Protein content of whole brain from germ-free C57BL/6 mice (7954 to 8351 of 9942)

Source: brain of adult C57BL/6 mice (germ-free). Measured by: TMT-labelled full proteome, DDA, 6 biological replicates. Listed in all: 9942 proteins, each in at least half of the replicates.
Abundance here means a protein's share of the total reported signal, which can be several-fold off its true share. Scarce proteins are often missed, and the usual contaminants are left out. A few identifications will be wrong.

7954. Exosome complex exonuclease RRP42 (Exosc7) [3.2 ppm]
7955. Dedicator of cytokinesis protein 8 (Dock8) [3.2 ppm]
7956. Exosome complex component RRP41 (Exosc4) [3.2 ppm]
7957. Progesterone immunomodulatory-binding factor 1 (Pibf1) [3.2 ppm]
7958. EF-hand domain-containing protein 1 (Efhc1) [3.2 ppm]
7959. Myosin-7B (Myh7b) [3.2 ppm]
7960. Voltage-dependent T-type calcium channel subunit alpha-1H (Cacna1h) [3.2 ppm]
7961. Myosin-2 (Myh2) [3.2 ppm]
7962. Translocating chain-associated membrane protein 1-like 1 (Tram1l1) [3.2 ppm]
7963. Sodium/hydrogen exchanger 8 (Slc9a8) [3.2 ppm]
7964. E3 ubiquitin-protein ligase DTX3L (Dtx3l) [3.2 ppm]
7965. Trinucleotide repeat-containing gene 6A protein (Tnrc6a) [3.2 ppm]
7966. Synaptotagmin-like protein 4 (Sytl4) [3.2 ppm]
7967. Protein-L-histidine N-pros-methyltransferase (Mettl9) [3.2 ppm]
7968. Eukaryotic translation initiation factor 4E-binding protein 2 (Eif4ebp2) [3.2 ppm]
7969. Frizzled-3 (Fzd3) [3.2 ppm]
7970. Methyltransferase-like protein 22 (Mettl22) [3.2 ppm]
7971. Pro-neuregulin-3, membrane-bound isoform (Nrg3) [3.2 ppm]
7972. Leucine-rich repeat-containing protein 58 (Lrrc58) [3.2 ppm]
7973. Transient receptor potential cation channel subfamily M member 2 (Trpm2) [3.2 ppm]
7974. Platelet glycoprotein 4 (Cd36) [3.2 ppm]
7975. Histone deacetylase 8 (Hdac8) [3.2 ppm]
7976. 1-phosphatidylinositol 4,5-bisphosphate phosphodiesterase gamma-2 (Plcg2) [3.2 ppm]
7977. Cationic amino acid transporter 3 (Slc7a3) [3.2 ppm]
7978. F-box/WD repeat-containing protein 5 (Fbxw5) [3.2 ppm]
7979. Methylenetetrahydrofolate reductase (NADPH) (Mthfr) [3.2 ppm]
7980. Leucine-rich HEV glycoprotein (Lrg1) [3.2 ppm]
7981. Probable ATP-dependent RNA helicase DDX10 (Ddx10) [3.2 ppm]
7982. Caspase recruitment domain-containing protein 10 (Card10) [3.2 ppm]
7983. Rho GTPase-activating protein 22 (Arhgap22) [3.2 ppm]
7984. Aprataxin (Aptx) [3.2 ppm]
7985. Fatty acid desaturase 6 (Fads6) [3.2 ppm]
7986. Proto-oncogene c-Rel (Rel) [3.2 ppm]
7987. IgG receptor FcRn large subunit p51 (Fcgrt) [3.2 ppm]
7988. Serine protease inhibitor A3N (Serpina3n) [3.2 ppm]
7989. ER degradation-enhancing alpha-mannosidase-like protein 3 (Edem3) [3.2 ppm]
7990. Transmembrane protein 161B (Tmem161b) [3.2 ppm]
7991. Protein FAM193B (Fam193b) [3.2 ppm]
7992. BRD4-interacting chromatin-remodeling complex-associated protein (Bicra) [3.2 ppm]
7993. Cytosolic carboxypeptidase 6 (Agbl4) [3.2 ppm]
7994. Junctional adhesion molecule A (F11r) [3.2 ppm]
7995. Exostosin-2 (Ext2) [3.2 ppm]
7996. Desmoplakin (Dsp) [3.2 ppm]
7997. F-box only protein 44 (Fbxo44) [3.2 ppm]
7998. GRAM domain-containing protein 2B (Gramd2b) [3.2 ppm]
7999. Serine/threonine-protein kinase RIO1 (Riok1) [3.2 ppm]
8000. Zinc finger protein 629 (Znf629) [3.2 ppm]
8001. GATOR1 complex protein NPRL2 (Nprl2) [3.2 ppm]
8002. tRNA-queuosine alpha-mannosyltransferase (Gtdc1) [3.2 ppm]
8003. V-type proton ATPase 116 kDa subunit a 2 (Atp6v0a2) [3.2 ppm]
8004. Ataxin-1-like (Atxn1l) [3.2 ppm]
8005. Ribosomal RNA-processing protein 8 (Rrp8) [3.1 ppm]
8006. U6 snRNA (guanine-N(2))-methyltransferase THUMPD2 (Thumpd2) [3.1 ppm]
8007. Cell cycle progression protein 1 (Ccpg1) [3.1 ppm]
8008. Uridine diphosphate glucose pyrophosphatase NUDT14 (Nudt14) [3.1 ppm]
8009. Protein FRA10AC1 homolog (Fra10ac1) [3.1 ppm]
8010. Serine/threonine-protein kinase DCLK3 (Dclk3) [3.1 ppm]
8011. Periodic tryptophan protein 2 homolog (Pwp2) [3.1 ppm]
8012. Paraneoplastic antigen Ma3 homolog (Pnma3) [3.1 ppm]
8013. Coordinator of PRMT5 and differentiation stimulator (Coprs) [3.1 ppm]
8014. Low density lipoprotein receptor adapter protein 1 (Ldlrap1) [3.1 ppm]
8015. NEDD4-binding protein 2-like 1 (N4bp2l1) [3.1 ppm]
8016. Cyclin-T2 (Ccnt2) [3.1 ppm]
8017. Band 4.1-like protein 4A (Epb41l4a) [3.1 ppm]
8018. Peroxisomal membrane protein PMP34 (Slc25a17) [3.1 ppm]
8019. Transmembrane protein 198b (Tmem198b) [3.1 ppm]
8020. Transformer-2 protein homolog alpha (Tra2a) [3.1 ppm]
8021. Peptidyl-prolyl cis-trans isomerase FKBP10 (Fkbp10) [3.1 ppm]
8022. Thrombospondin type-1 domain-containing protein 7B (Thsd7b) [3.1 ppm]
8023. N-acetyltransferase 8F1 (Nat8f1) [3.1 ppm]
8024. Proton-activated chloride channel (Pacc1) [3.1 ppm]
8025. N-acylethanolamine-hydrolyzing acid amidase (Naaa) [3.1 ppm]
8026. Fructose-1,6-bisphosphatase 1 (Fbp1) [3.1 ppm]
8027. Exosome complex component CSL4 (Exosc1) [3.1 ppm]
8028. Ly6/PLAUR domain-containing protein 6 (Lypd6) [3.1 ppm]
8029. Rho guanine nucleotide exchange factor 25 (Arhgef25) [3.1 ppm]
8030. Actin filament-associated protein 1-like 1 (Afap1l1) [3.1 ppm]
8031. Carnosine N-methyltransferase (Carnmt1) [3.1 ppm]
8032. G patch domain-containing protein 2 (Gpatch2) [3.1 ppm]
8033. MLV-related proviral Env polyprotein (P10404) [3.1 ppm]
8034. NK13 (Serpinb6b) [3.1 ppm]
8035. Centrosomal protein of 290 kDa (Cep290) [3.1 ppm]
8036. Cytochrome c oxidase subunit 7A1, mitochondrial (Cox7a1) [3.1 ppm]
8037. RRP15-like protein (Rrp15) [3.1 ppm]
8038. StAR-related lipid transfer protein 8 (Stard8) [3.1 ppm]
8039. Transcription initiation factor TFIID subunit 7 (Taf7) [3.1 ppm]
8040. Low affinity immunoglobulin gamma Fc region receptor II (Fcgr2) [3.1 ppm]
8041. FYVE, RhoGEF and PH domain-containing protein 2 (Fgd2) [3.1 ppm]
8042. Protein FAM221A (Fam221a) [3.1 ppm]
8043. Tetratricopeptide repeat protein 14 (Ttc14) [3.1 ppm]
8044. Probable ATP-dependent RNA helicase DHX40 (Dhx40) [3.1 ppm]
8045. Vascular endothelial zinc finger 1 (Vezf1) [3.1 ppm]
8046. Sodium-dependent noradrenaline transporter (Slc6a2) [3.1 ppm]
8047. F-box only protein 30 (Fbxo30) [3.1 ppm]
8048. NALCN channel auxiliary factor 1 (Nalf1) [3.1 ppm]
8049. Single-stranded DNA-binding protein 3 (Ssbp3) [3.1 ppm]
8050. Tetratricopeptide repeat protein 8 (Ttc8) [3.1 ppm]
8051. Macrosialin (Cd68) [3.1 ppm]
8052. RUN domain-containing protein 1 (Rundc1) [3.1 ppm]
8053. Deoxycytidine kinase (Dck) [3.1 ppm]
8054. Short transient receptor potential channel 5 (Trpc5) [3 ppm]
8055. TATA box-binding protein-like 1 (Tbpl1) [3 ppm]
8056. Interferon-induced helicase C domain-containing protein 1 (Ifih1) [3 ppm]
8057. PHD finger protein 23 (Phf23) [3 ppm]
8058. Excitatory amino acid transporter 3 (Slc1a1) [3 ppm]
8059. Serine/threonine-protein kinase LATS1 (Lats1) [3 ppm]
8060. Pleckstrin homology domain-containing family H member 1 (Plekhh1) [3 ppm]
8061. Peroxisomal sarcosine oxidase (Pipox) [3 ppm]
8062. Ribonucleoprotein PTB-binding 2 (Raver2) [3 ppm]
8063. Pleckstrin homology domain-containing family B member 2 (Plekhb2) [3 ppm]
8064. Ski oncogene (Ski) [3 ppm]
8065. WD repeat-containing protein 46 (Wdr46) [3 ppm]
8066. Protein FAN (Nsmaf) [3 ppm]
8067. NOP protein chaperone 1 (Nopchap1) [3 ppm]
8068. Male-enhanced antigen 1 (Mea1) [3 ppm]
8069. Nucleolar MIF4G domain-containing protein 1 (Nom1) [3 ppm]
8070. CTD nuclear envelope phosphatase 1 (Ctdnep1) [3 ppm]
8071. Histone acetyltransferase KAT6A (Kat6a) [3 ppm]
8072. Polyprenal reductase (Srd5a3) [3 ppm]
8073. UBA-like domain-containing protein 1 (Ubald1) [3 ppm]
8074. Serine/threonine-protein kinase Sgk2 (Sgk2) [3 ppm]
8075. SPARC-related modular calcium-binding protein 1 (Smoc1) [3 ppm]
8076. UDP-glucuronosyltransferase 2A1 (Ugt2a1) [3 ppm]
8077. Zinc finger protein 407 (Zfp407) [3 ppm]
8078. Cathepsin O (Ctso) [3 ppm]
8079. Alpha-2,8-sialyltransferase 8E (St8sia5) [3 ppm]
8080. KAT8 regulatory NSL complex subunit 3 (Kansl3) [3 ppm]
8081. Golgin-45 (Blzf1) [3 ppm]
8082. Vesicle-associated membrane protein 5 (Vamp5) [3 ppm]
8083. Inward rectifier potassium channel 2 (Kcnj2) [3 ppm]
8084. Derlin-1 (Derl1) [3 ppm]
8085. Suppression of tumorigenicity 18 protein (St18) [3 ppm]
8086. Meiosis regulator and mRNA stability factor 1 (Marf1) [3 ppm]
8087. Peroxynitrite isomerase THAP4 (Thap4) [3 ppm]
8088. Group XIIA secretory phospholipase A2 (Pla2g12a) [3 ppm]
8089. Grancalcin (Gca) [3 ppm]
8090. Mediator of RNA polymerase II transcription subunit 27 (Med27) [3 ppm]
8091. Nicotinate-nucleotide pyrophosphorylase [carboxylating] (Qprt) [3 ppm]
8092. Beta-catenin-interacting protein 1 (Ctnnbip1) [3 ppm]
8093. Diphthine--ammonia ligase (Dph6) [3 ppm]
8094. Protein cornichon homolog 2 (Cnih2) [3 ppm]
8095. Nucleotide triphosphate diphosphatase NUDT15 (Nudt15) [3 ppm]
8096. N-lysine methyltransferase SETD6 (Setd6) [3 ppm]
8097. Protein mono-ADP-ribosyltransferase PARP4 (Parp4) [3 ppm]
8098. Forkhead box protein J2 (Foxj2) [3 ppm]
8099. Kelch-like protein 25 (Klhl25) [3 ppm]
8100. Protein kintoun (Dnaaf2) [3 ppm]
8101. tRNA-splicing endonuclease subunit Sen2 (Tsen2) [3 ppm]
8102. Integrator complex subunit 5 (Ints5) [3 ppm]
8103. D(1A) dopamine receptor (Drd1) [3 ppm]
8104. V-set and transmembrane domain-containing protein 2B (Vstm2b) [3 ppm]
8105. Palmitoyltransferase ZDHHC13 (Zdhhc13) [3 ppm]
8106. Peroxisomal coenzyme A diphosphatase NUDT7 (Nudt7) [3 ppm]
8107. Fanconi anemia core complex-associated protein 100 (Faap100) [3 ppm]
8108. Sprouty-related, EVH1 domain-containing protein 3 (Spred3) [3 ppm]
8109. ADP-ribosylation factor-related protein 1 (Arfrp1) [3 ppm]
8110. Transmembrane protein 178B (Tmem178b) [2.9 ppm]
8111. RNA pseudouridylate synthase domain-containing protein 1 (Rpusd1) [2.9 ppm]
8112. Probable G-protein coupled receptor 101 (Gpr101) [2.9 ppm]
8113. PRELI domain-containing protein 1, mitochondrial (Prelid1) [2.9 ppm]
8114. RNA-binding protein 48 (Rbm48) [2.9 ppm]
8115. Speckle targeted PIP5K1A-regulated poly(A) polymerase (Tut1) [2.9 ppm]
8116. Beta-1,3-galactosyltransferase 6 (B3galt6) [2.9 ppm]
8117. PAN2-PAN3 deadenylation complex catalytic subunit Pan2 (Pan2) [2.9 ppm]
8118. Palmitoyltransferase ZDHHC3 (Zdhhc3) [2.9 ppm]
8119. T-cell-specific guanine nucleotide triphosphate-binding protein 2 (Tgtp2) [2.9 ppm]
8120. Chemokine-like protein TAFA-2 (Tafa2) [2.9 ppm]
8121. Probable RNA-binding protein 19 (Rbm19) [2.9 ppm]
8122. Protein-associating with the carboxyl-terminal domain of ezrin (Scyl3) [2.9 ppm]
8123. Peroxisomal membrane protein PEX16 (Pex16) [2.9 ppm]
8124. Carbohydrate sulfotransferase 2 (Chst2) [2.9 ppm]
8125. Nuclear factor NF-kappa-B p105 subunit (Nfkb1) [2.9 ppm]
8126. Metalloendopeptidase OMA1, mitochondrial (Oma1) [2.9 ppm]
8127. Inositol-trisphosphate 3-kinase C (Itpkc) [2.9 ppm]
8128. Translocating chain-associated membrane protein 1 (Tram1) [2.9 ppm]
8129. High affinity immunoglobulin epsilon receptor subunit gamma (Fcer1g) [2.9 ppm]
8130. Decorin (Dcn) [2.9 ppm]
8131. Inactive C-alpha-formylglycine-generating enzyme 2 (Sumf2) [2.9 ppm]
8132. Bromodomain-containing protein 1 (Brd1) [2.9 ppm]
8133. DCN1-like protein 5 (Dcun1d5) [2.9 ppm]
8134. Transmembrane and coiled-coil domain-containing protein 3 (Tmco3) [2.9 ppm]
8135. UDP-N-acetylglucosamine transferase subunit ALG14 (Alg14) [2.9 ppm]
8136. NAD(P)H pyrophosphatase NUDT13, mitochondrial (Nudt13) [2.9 ppm]
8137. Histone acetyltransferase KAT5 (Kat5) [2.9 ppm]
8138. Pannexin-1 (Panx1) [2.9 ppm]
8139. Zinc finger protein 521 (Znf521) [2.9 ppm]
8140. Signal peptide peptidase-like 2B (Sppl2b) [2.9 ppm]
8141. Transmembrane protein 62 (Tmem62) [2.9 ppm]
8142. Scavenger receptor cysteine-rich type 1 protein M130 (Cd163) [2.9 ppm]
8143. Structural maintenance of chromosomes protein 2 (Smc2) [2.9 ppm]
8144. Heparin cofactor 2 (Serpind1) [2.9 ppm]
8145. Activin receptor type-1 (Acvr1) [2.9 ppm]
8146. FAS-associated death domain protein (Fadd) [2.9 ppm]
8147. Sialidase-3 (Neu3) [2.9 ppm]
8148. Mitochondrial S-adenosylmethionine carrier protein (Slc25a26) [2.9 ppm]
8149. Trafficking regulator of GLUT4 1 (Trarg1) [2.8 ppm]
8150. Ribonuclease H2 subunit C (Rnaseh2c) [2.8 ppm]
8151. 5-aminolevulinate synthase, non-specific, mitochondrial (Alas1) [2.8 ppm]
8152. Protein O-mannose kinase (Pomk) [2.8 ppm]
8153. Predicted gene, 19410 (Gm19410) [2.8 ppm]
8154. Corticotropin-releasing factor-binding protein (Crhbp) [2.8 ppm]
8155. Synaptotagmin-10 (Syt10) [2.8 ppm]
8156. Transmembrane protein 186 (Tmem186) [2.8 ppm]
8157. Uncharacterized aarF domain-containing protein kinase 2 (Adck2) [2.8 ppm]
8158. Indolethylamine N-methyltransferase (Inmt) [2.8 ppm]
8159. Transcriptional enhancer factor TEF-1 (Tead1) [2.8 ppm]
8160. Complement component C7 (C7) [2.8 ppm]
8161. AP-5 complex subunit mu-1 (Ap5m1) [2.8 ppm]
8162. Signal recognition particle 19 kDa protein (Srp19) [2.8 ppm]
8163. DNA-directed RNA polymerase, mitochondrial (Polrmt) [2.8 ppm]
8164. Calcium uptake protein 2, mitochondrial (Micu2) [2.8 ppm]
8165. E3 ISG15--protein ligase Herc6 (Herc6) [2.8 ppm]
8166. HSPB1-associated protein 1 (Hspbap1) [2.8 ppm]
8167. Inactive ubiquitin thioesterase OTULINL (Otulinl) [2.8 ppm]
8168. Corticosteroid-binding globulin (Serpina6) [2.8 ppm]
8169. Protein PML (Pml) [2.8 ppm]
8170. Protocadherin gamma A9 (Pcdhga9) [2.8 ppm]
8171. Cytochrome P450 7B1 (Cyp7b1) [2.8 ppm]
8172. GEL complex subunit OPTI (Rab5if) [2.8 ppm]
8173. Krueppel-like factor 12 (Klf12) [2.8 ppm]
8174. Zinc finger protein 48 (Znf48) [2.8 ppm]
8175. Transcriptional repressor scratch 1 (Scrt1) [2.8 ppm]
8176. Protocadherin gamma A6 (Pcdhga6) [2.8 ppm]
8177. Oligodendrocyte transcription factor 1 (Olig1) [2.8 ppm]
8178. Neuroguidin (Ngdn) [2.8 ppm]
8179. H-2 class I histocompatibility antigen, Q10 alpha chain (H2-Q10) [2.8 ppm]
8180. Cholinesterase (Bche) [2.8 ppm]
8181. Proline-rich protein 5 (Prr5) [2.8 ppm]
8182. Ubiquitin/ISG15-conjugating enzyme E2 L6 (Ube2l6) [2.8 ppm]
8183. All-trans-retinol 13,14-reductase (Retsat) [2.8 ppm]
8184. Transcription factor HIVEP3 (Hivep3) [2.8 ppm]
8185. Probable cation-transporting ATPase 13A5 (Atp13a5) [2.8 ppm]
8186. BCL2/adenovirus E1B 19 kDa protein-interacting protein 2 (Bnip2) [2.8 ppm]
8187. G patch domain-containing protein 1 (Gpatch1) [2.8 ppm]
8188. Poly [ADP-ribose] polymerase 2 (Parp2) [2.8 ppm]
8189. Ribonuclease H2 subunit B (Rnaseh2b) [2.8 ppm]
8190. Exostosin-like 1 (Extl1) [2.8 ppm]
8191. U3 small nucleolar ribonucleoprotein protein IMP4 (Imp4) [2.8 ppm]
8192. FYVE, RhoGEF and PH domain-containing protein 3 (Fgd3) [2.8 ppm]
8193. Reticulocalbin-3 (Rcn3) [2.8 ppm]
8194. CCR4-NOT transcription complex subunit 7 (Cnot7) [2.8 ppm]
8195. Arylamine N-acetyltransferase 2 (Nat2) [2.8 ppm]
8196. Zinc finger protein 423 (Znf423) [2.8 ppm]
8197. Replication factor C subunit 3 (Rfc3) [2.8 ppm]
8198. Atypical kinase COQ8B, mitochondrial (Coq8b) [2.8 ppm]
8199. Probable tRNA (uracil-O(2)-)-methyltransferase (Trmt44) [2.8 ppm]
8200. Ribonuclease P protein subunit p14 (Rpp14) [2.8 ppm]
8201. Calcium homeostasis modulator protein 5 (Calhm5) [2.8 ppm]
8202. Extracellular serine/threonine protein kinase FAM20C (Fam20c) [2.7 ppm]
8203. PHD finger protein 1 (Phf1) [2.7 ppm]
8204. Zinc finger protein 593 (Znf593) [2.7 ppm]
8205. Neuropeptide Y receptor type 1 (Npy1r) [2.7 ppm]
8206. Beta-1,4-mannosyl-glycoprotein 4-beta-N-acetylglucosaminyltransferase (Mgat3) [2.7 ppm]
8207. Carbonic anhydrase 5B, mitochondrial (Ca5b) [2.7 ppm]
8208. Protachykinin-1 (Tac1) [2.7 ppm]
8209. Transmembrane 7 superfamily member 3 (Tm7sf3) [2.7 ppm]
8210. Glutathione S-transferase A2 (Gsta2) [2.7 ppm]
8211. NEDD4-binding protein 2-like 2 (N4bp2l2) [2.7 ppm]
8212. FH2 domain-containing protein 1 (Fhdc1) [2.7 ppm]
8213. Dyslexia-associated protein KIAA0319 homolog (Kiaa0319) [2.7 ppm]
8214. Cathepsin S (Ctss) [2.7 ppm]
8215. Nucleolar protein 8 (Nol8) [2.7 ppm]
8216. TBC1 domain family, member 16 (Tbc1d16) [2.7 ppm]
8217. Small nuclear ribonucleoprotein E (Snrpe) [2.7 ppm]
8218. TATA-box-binding protein (Tbp) [2.7 ppm]
8219. Transmembrane protein 47 (Tmem47) [2.7 ppm]
8220. Sulfhydryl oxidase 1 (Qsox1) [2.7 ppm]
8221. Sestrin-3 (Sesn3) [2.7 ppm]
8222. WD repeat-containing protein WRAP73 (Wrap73) [2.7 ppm]
8223. Solute carrier organic anion transporter family member 1A4 (Slco1a4) [2.7 ppm]
8224. Polyamine-transporting ATPase 13A3 (Atp13a3) [2.7 ppm]
8225. 52 kDa repressor of the inhibitor of the protein kinase (Thap12) [2.7 ppm]
8226. Uronyl 2-sulfotransferase (Ust) [2.7 ppm]
8227. Receptor expression-enhancing protein 6 (Reep6) [2.7 ppm]
8228. 2-oxoglutarate and iron-dependent oxygenase domain-containing protein 3 (Ogfod3) [2.7 ppm]
8229. Polyamine-transporting ATPase 13A2 (Atp13a2) [2.7 ppm]
8230. AT-rich interactive domain-containing protein 5B (Arid5b) [2.7 ppm]
8231. Histone-lysine N-methyltransferase 2B (Kmt2b) [2.7 ppm]
8232. Protein HIRA (Hira) [2.7 ppm]
8233. Microprocessor complex subunit DGCR8 (Dgcr8) [2.7 ppm]
8234. Tyrosine-protein kinase SYK (Syk) [2.7 ppm]
8235. REST corepressor 1 (Rcor1) [2.7 ppm]
8236. Homeobox protein engrailed-2 (En2) [2.7 ppm]
8237. GH3 domain-containing protein (Ghdc) [2.7 ppm]
8238. Complement C1r-A subcomponent (C1ra) [2.7 ppm]
8239. Cysteine-rich hydrophobic domain-containing protein 1 (Chic1) [2.7 ppm]
8240. Tripartite motif-containing protein 26 (Trim26) [2.7 ppm]
8241. Nucleolar protein 4-like (Nol4l) [2.7 ppm]
8242. Peregrin (Brpf1) [2.7 ppm]
8243. Ribosome biogenesis protein NSA2 homolog (Nsa2) [2.7 ppm]
8244. Glutaminyl-peptide cyclotransferase (Qpct) [2.7 ppm]
8245. N-acetylated-alpha-linked acidic dipeptidase 2 (Naalad2) [2.7 ppm]
8246. Solute carrier family 49 member 4 (Slc49a4) [2.7 ppm]
8247. Transcription initiation factor TFIID subunit 1 (Taf1) [2.7 ppm]
8248. Serine/threonine-protein kinase D2 (Prkd2) [2.7 ppm]
8249. DENN domain-containing protein 2B (Dennd2b) [2.7 ppm]
8250. Zinc finger CCCH-type-containing 12B (Zc3h12b) [2.6 ppm]
8251. Beta/gamma crystallin domain-containing protein 3 (Crybg3) [2.6 ppm]
8252. Platelet-activating factor acetylhydrolase 2, cytoplasmic (Pafah2) [2.6 ppm]
8253. Bromodomain adjacent to zinc finger domain protein 2B (Baz2b) [2.6 ppm]
8254. RNA-binding protein PNO1 (Pno1) [2.6 ppm]
8255. Inositol 1,4,5-triphosphate receptor associated 1 (Irag1) [2.6 ppm]
8256. tRNA (32-2'-O)-methyltransferase regulator THADA (Thada) [2.6 ppm]
8257. Single stranded DNA-binding protein 4 (Ssbp4) [2.6 ppm]
8258. Rab11 family-interacting protein 1 (Rab11fip1) [2.6 ppm]
8259. Neutrophil cytosol factor 2 (Ncf2) [2.6 ppm]
8260. DNA-directed RNA polymerase I subunit RPA1 (Polr1a) [2.6 ppm]
8261. Ubiquitin-conjugating enzyme E2 G2 (Ube2g2) [2.6 ppm]
8262. Semaphorin-3E (Sema3e) [2.6 ppm]
8263. E3 ubiquitin-protein ligase RNF170 (Rnf170) [2.6 ppm]
8264. BTB/POZ domain-containing protein KCTD6 (Kctd6) [2.6 ppm]
8265. Zinc finger protein 142 (Znf142) [2.6 ppm]
8266. Ankyrin repeat and SOCS box protein 3 (Asb3) [2.6 ppm]
8267. Serine/threonine-protein kinase 17B (Stk17b) [2.6 ppm]
8268. Spindle and centriole-associated protein 1 (Spice1) [2.6 ppm]
8269. BMP-2-inducible protein kinase (Bmp2k) [2.6 ppm]
8270. Deoxyribonuclease-2-alpha (Dnase2) [2.6 ppm]
8271. Tetraspanin-14 (Tspan14) [2.6 ppm]
8272. FLYWCH family member 2 (Flywch2) [2.6 ppm]
8273. Tetraspanin-5 (Tspan5) [2.6 ppm]
8274. Reversion-inducing cysteine-rich protein with Kazal motifs (Reck) [2.6 ppm]
8275. Protein phosphatase 1D (Ppm1d) [2.6 ppm]
8276. Phosphatidylinositol-3,5-bisphosphate 3-phosphatase MTMR4 (Mtmr4) [2.6 ppm]
8277. Solute carrier family 35 member F6 (Slc35f6) [2.6 ppm]
8278. Troponin I, fast skeletal muscle (Tnni2) [2.6 ppm]
8279. ATP-dependent RNA helicase DHX33 (Dhx33) [2.6 ppm]
8280. Guanylate-binding protein 6 (Gbp6) [2.6 ppm]
8281. Calpain-10 (Capn10) [2.6 ppm]
8282. Transcription factor IIIB 90 kDa subunit (Brf1) [2.6 ppm]
8283. Peptide deformylase, mitochondrial (Pdf) [2.6 ppm]
8284. Nuclear exosome regulator NRDE2 (Nrde2) [2.6 ppm]
8285. Zinc finger and BTB domain-containing 21 (Zbtb21) [2.6 ppm]
8286. Dolichyl-diphosphooligosaccharide--protein glycosyltransferase subunit MAGT1 (Magt1) [2.6 ppm]
8287. General transcription factor IIH subunit 3 (Gtf2h3) [2.6 ppm]
8288. Solute carrier family 12 member 7 (Slc12a7) [2.6 ppm]
8289. Carbonic anhydrase-related protein 11 (Ca11) [2.6 ppm]
8290. Solute carrier family 2, facilitated glucose transporter member 12 (Slc2a12) [2.6 ppm]
8291. Mitogen-activated protein kinase 11 (Mapk11) [2.6 ppm]
8292. Follistatin-related protein 4 (Fstl4) [2.6 ppm]
8293. Activin receptor type-2A (Acvr2a) [2.6 ppm]
8294. Zinc finger protein DPF3 (Dpf3) [2.6 ppm]
8295. Ankyrin repeat domain-containing protein 45 (Ankrd45) [2.6 ppm]
8296. Protein yippee-like 2 (Ypel2) [2.6 ppm]
8297. Granule-associated Rac and RHOG effector 1 (Garre1) [2.6 ppm]
8298. Putative RNA polymerase II subunit B1 CTD phosphatase Rpap2 (Rpap2) [2.6 ppm]
8299. Protocadherin Fat 4 (Fat4) [2.6 ppm]
8300. TBC1 domain family member 31 (Tbc1d31) [2.6 ppm]
8301. Protein SSXT (Ss18) [2.6 ppm]
8302. Polycomb protein Suz12 (Suz12) [2.6 ppm]
8303. Integrator complex assembly factor WDR73 (Wdr73) [2.6 ppm]
8304. Pre-mRNA-splicing factor CWC25 homolog (Cwc25) [2.6 ppm]
8305. Protein YIPF4 (Yipf4) [2.6 ppm]
8306. 12S rRNA N(4)-cytidine methyltransferase METTL15 (Mettl15) [2.6 ppm]
8307. Histone acetyltransferase type B catalytic subunit (Hat1) [2.6 ppm]
8308. Thrombospondin-3 (Thbs3) [2.6 ppm]
8309. Protein ABHD8 (Abhd8) [2.6 ppm]
8310. Neuron-specific vesicular protein calcyon (Caly) [2.6 ppm]
8311. B-cell CLL/lymphoma 7 protein family member B (Bcl7b) [2.6 ppm]
8312. Voltage-dependent L-type calcium channel subunit alpha-1D (Cacna1d) [2.6 ppm]
8313. Prostaglandin G/H synthase 1 (Ptgs1) [2.6 ppm]
8314. Probable tRNA methyltransferase 9B (Trmt9b) [2.6 ppm]
8315. Leucine-rich repeat-containing protein 41 (Lrrc41) [2.6 ppm]
8316. Nuclear factor NF-kappa-B p100 subunit (Nfkb2) [2.6 ppm]
8317. Protein mono-ADP-ribosyltransferase PARP9 (Parp9) [2.6 ppm]
8318. EGF-containing fibulin-like extracellular matrix protein 1 (Efemp1) [2.6 ppm]
8319. E3 ubiquitin-protein ligase rififylin (Rffl) [2.6 ppm]
8320. Heat shock factor protein 1 (Hsf1) [2.6 ppm]
8321. CXXC-type zinc finger protein 5 (Cxxc5) [2.6 ppm]
8322. Nuclear receptor-interacting protein 1 (Nrip1) [2.6 ppm]
8323. Pyrroline-5-carboxylate reductase 1, mitochondrial (Pycr1) [2.6 ppm]
8324. Protein Shroom1 (Shroom1) [2.6 ppm]
8325. Phosphatidylinositol 4,5-bisphosphate 3-kinase catalytic subunit delta isoform (Pik3cd) [2.5 ppm]
8326. Tetratricopeptide repeat domain 13 (Ttc13) [2.5 ppm]
8327. Cleavage and polyadenylation specificity factor subunit 4 (Cpsf4) [2.5 ppm]
8328. 5-taurinomethyluridine-[tRNA] synthase subunit GTPB3, mitochondrial (Gtpbp3) [2.5 ppm]
8329. Little elongation complex subunit 1 (Ice1) [2.5 ppm]
8330. Something about silencing protein 10 (Utp3) [2.5 ppm]
8331. Phospholipid scramblase 4 (Plscr4) [2.5 ppm]
8332. E3 ubiquitin-protein ligase NHLRC1 (Nhlrc1) [2.5 ppm]
8333. Serine/threonine-protein kinase 11-interacting protein (Stk11ip) [2.5 ppm]
8334. Ig gamma-1 chain C region, membrane-bound form (Ighg1) [2.5 ppm]
8335. Anoctamin-4 (Ano4) [2.5 ppm]
8336. GTP-binding protein Rhes (Rasd2) [2.5 ppm]
8337. Transmembrane protein 131 (Tmem131) [2.5 ppm]
8338. THAP domain-containing protein 11 (Thap11) [2.5 ppm]
8339. Leucine-rich repeat and calponin homology domain-containing protein 4 (Lrch4) [2.5 ppm]
8340. Glutathione S-transferase theta-2 (Gstt2) [2.5 ppm]
8341. Ephrin type-B receptor 4 (Ephb4) [2.5 ppm]
8342. Methionyl-tRNA formyltransferase, mitochondrial (Mtfmt) [2.5 ppm]
8343. LRAT domain-containing 1 (Lratd2) [2.5 ppm]
8344. Mitochondrial translation release factor in rescue (Mtrfr) [2.5 ppm]
8345. Sarcospan (Sspn) [2.5 ppm]
8346. ICOS ligand (Icoslg) [2.5 ppm]
8347. 5-phosphohydroxy-L-lysine phospho-lyase (Phykpl) [2.5 ppm]
8348. Leucine-rich repeat and WD repeat-containing protein 1 (LRWD1) [2.5 ppm]
8349. Active regulator of SIRT1 (Rps19bp1) [2.5 ppm]
8350. Kinesin-like protein KIF26B (Kif26b) [2.5 ppm]
8351. Dynein axonemal assembly factor 1 (Dnaaf1) [2.5 ppm]